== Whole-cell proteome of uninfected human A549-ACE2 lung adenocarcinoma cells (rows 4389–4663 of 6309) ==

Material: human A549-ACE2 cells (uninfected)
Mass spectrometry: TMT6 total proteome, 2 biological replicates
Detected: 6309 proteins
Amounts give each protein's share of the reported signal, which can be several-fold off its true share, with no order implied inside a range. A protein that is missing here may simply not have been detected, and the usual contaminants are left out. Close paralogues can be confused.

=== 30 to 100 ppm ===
ACP1; AP1S1; ASS1; ATAD5; ATF7IP; ATR; B4GAT1; BCAS1; BOLA3; C12orf45; C18orf21; CASTOR2; CBLL1; CCNB2; CEP135; CEP350; CHD9; CHTF18; CIAO1; CIC; CISD3; CMC1; COG6; COQ8B; CRBN; CTDNEP1; CUEDC2.
DDRGK1; DDX31; DHPS; DIS3L; DNA2; EBP; EHMT2; EIF4ENIF1; EMP2; FBXO28; FIGNL1; FXYD2; GCOM1; GDA; GGA2; GLT8D1; GMEB1; GOLPH3; GPRIN3; HMGXB4; HNMT; HSP90AA4P; IL6ST; INPP5K; INTS14; JAM3; KATNA1.
KCTD3; KIAA2013; KPNA4; KRAS; KYAT1; L1RE1; LANCL2; LGALS3BP; LGR4; LIAS; LIMD1; LIPA; MACROD1; MAGI3; MCAT; MEN1; MFGE8; MINK1; MPI; MRPL53; MTX2; NBEAL2; NCAPD3; NENF; NFXL1; NTRK3; NTS.
ORC1; OSBPL11; P3H2; P4HTM; PCMTD1; PIP4K2B; PLSCR1; PODXL; POLR3F; POLR3G; PPM1F; PPP1R13L; PREX1; PRPF38A; PTBP2; PTPRK; RALBP1; RBM15B; RCL1; RNF31; RPS6KA1; RPUSD4; RRAGB; SAP30L; SCARB1; SCRN2; SFXN4.
SIL1; SLC16A4; SLC25A4; SMYD3; STX3; STX6; SYVN1; TAF1; TASOR2; TDRKH; TEX2; TIMP2; TLCD3A; TOX4; TSPYL1; UBE2D3; URGCP; USP32; USP33; WARS2; WASHC2C; WASL; WBP4; WIPI2; WWOX; ZFY; ZFYVE21.
ZNF800; ZNHIT2.

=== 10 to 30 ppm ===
ABL1; ACAD8; ACOX3; AGPAT1; AMFR; ANKS3; APBB1IP; ARHGEF28; ARMC1; ASB9; ATP11C.
ATP8B1; BCL10; BET1; BRD1; CKMT1A; CNOT7; CRELD1; CRIM1; CRIP2; CST3; DCXR.
DDHD2; DMAC2L; DNAJB2; DPP7; DRAP1; DUS3L; EMC10; EOGT; EPHB4; ERCC1; FAM234A.
FOXK2; FRAS1; FTH1; GABRB3; GAN; GGCX; GOSR2; GPN1; GPRC5C; GPT2; GSTK1.
GTF3C6; H2AZ1; HAUS2; HDHD3; HEATR3; HEATR5B; HMCES; HNF4A; HPCAL1; IAH1; IFI35.
IFT43; ITPK1; JAGN1; KAT8; LIN54; LONP2; LRP6; MAP4K3; MCM3AP; MED27; METTL9.
MGAT2; MLYCD; MOB3A; MRPL30; MRPL41; MSRA; NEK5; NEMP1; NHEJ1; NLRP10; NME7.
PAIP2; PARD6B; PCYT2; PDSS2; PEX1; PHF14; PHF20L1; PIAS4; PIK3R2; PLPP3; PRR12.
PSMB9; PTP4A1; PXN; RBSN; RGS10; RHBDF2; RPF1; RPTOR; RRAGC; SDF2; SGPP1.
SIN3B; SLC23A1; SLC25A17; SMAD4; SNRNP27; SNRPD1; SPC25; SPRYD7; STARD3NL; STARD9; STK3.
SUDS3; SYNC; TADA3; TAF3; TAF8; TGFBRAP1; TIPIN; TOM1L2; TONSL; TRAF6; TRAPPC13.
TRMT11; TRMT112; TSPYL5; TSSC4; TUBB3; TYW1; UBE2J1; UBR1; UQCR10; VPS25; WDFY1.
XPA; YIPF3; YTHDF1; ZGPAT; ZNF330; ZNF687.